== Matrin-3 (I79_014957) in Cricetulus griseus [G3HVG9] ==

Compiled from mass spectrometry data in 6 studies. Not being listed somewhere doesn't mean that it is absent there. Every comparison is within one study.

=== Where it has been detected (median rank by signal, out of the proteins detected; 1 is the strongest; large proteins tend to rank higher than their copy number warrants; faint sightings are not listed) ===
- CHO-K1GS cells: #260 of 4700 (1 study)
- V79 cells: #320 of 2200 (1 study)
- CHO-K1 cells: #590 of 3700 (4 studies, 210 to 1000)

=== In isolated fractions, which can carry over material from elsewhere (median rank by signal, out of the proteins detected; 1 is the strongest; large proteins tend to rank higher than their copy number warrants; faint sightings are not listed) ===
- CHO cells, subcellular fractions pooled: #480 of 4600 (1 study)